# Mrps14 – Mitochondrial ribosomal protein S14 in Rattus norvegicus [B2RYT4]

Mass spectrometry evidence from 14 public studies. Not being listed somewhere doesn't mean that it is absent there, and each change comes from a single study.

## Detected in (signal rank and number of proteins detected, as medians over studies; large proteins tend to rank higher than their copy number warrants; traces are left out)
kidney tubules | #1900 of 5900 (1 study)
INS-1E cells | #2800 of 10000 (1 study)
kidney | #2400 of 6500 (2 studies, 2300 to 2600)
glomerulus | #2600 of 6200 (1 study)
cardiomyocytes | #2200 of 4000 (1 study)
left ventricle | #2800 of 5400 (1 study)
right ventricle | #2800 of 5300 (1 study)
heart | #2900 of 4600 (3 studies, 2800 to 4300)
INS-1 cells | #3200 of 5000 (1 study)
right atrium | #3600 of 5700 (1 study)
testis | #3500 of 5600 (1 study)
left atrium | #3800 of 5600 (1 study)
cultured neuronal cells | #4300 of 6300 (1 study)
hippocampus | #5300 of 8500 (2 studies, 4700 to 5900)

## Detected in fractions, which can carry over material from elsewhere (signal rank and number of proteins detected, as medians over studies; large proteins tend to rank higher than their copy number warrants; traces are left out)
INS-1E cells, membranes | #1300 of 9300 (1 study)

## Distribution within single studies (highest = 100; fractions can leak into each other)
right ventricle 100, left ventricle 84, right atrium 57, left atrium 44
kidney 100, skeletal muscle 65, testis 48
fractions of INS-1E cells: membranes 100, whole 41, nucleus 27

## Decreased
Tbx18 transduction vs GFP transduction [neonatal rat ventricular myocytes in culture]: 1.4× (n=5)

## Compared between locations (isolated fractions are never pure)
membrane fraction vs total lysate [Rattus norvegicus INS-1E cells]: 2× higher (n=3)
nucleus vs total lysate [Rattus norvegicus INS-1E cells]: 1.6× lower (n=3)
left atrium vs left ventricle [heart tissue of rats]: 1.9× lower (n=3)
lung vs kidney [Rattus norvegicus]: quantified only in kidney (n=4)
right atrium vs right ventricle [heart tissue of rats]: 1.8× lower (n=3)
testis vs kidney [Rattus norvegicus]: 2× lower (n=4)